== CELE_T20D4.7 (Thioredoxin domain-containing protein) in Caenorhabditis elegans ==

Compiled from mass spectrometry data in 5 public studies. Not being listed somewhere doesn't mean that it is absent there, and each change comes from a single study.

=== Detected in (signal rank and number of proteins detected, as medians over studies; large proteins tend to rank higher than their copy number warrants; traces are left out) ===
whole body — #2400 of 5100 (2 studies, 1500 to 3400)

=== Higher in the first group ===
single whole adult Caenorhabditis elegans worms; adult day 5 vs adult day 1: quantified only in Day 5 (n=11)
whole L1 larvae of Caenorhabditis elegans (wild type N2); UV-B (60 mJ/cm2, 6 h) vs mock treatment: 4.1-fold (n=5)
whole L1 larvae of Caenorhabditis elegans lin-52(n771) mutants; UV-B (60 mJ/cm2, 6 h) vs mock treatment: 1.5-fold (n=5)
insoluble protein aggregates from Caenorhabditis elegans; day 6 vs day 0, wild type: quantified only in wt D6 (n=3)
whole adult Caenorhabditis elegans worms fed E. coli HT115; tif-1A RNAi vs control RNAi at adult day 12: 1.7-fold (n=5)

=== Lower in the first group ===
single whole adult Caenorhabditis elegans worms; adult day 10 vs adult day 5: 1.8-fold (n=10)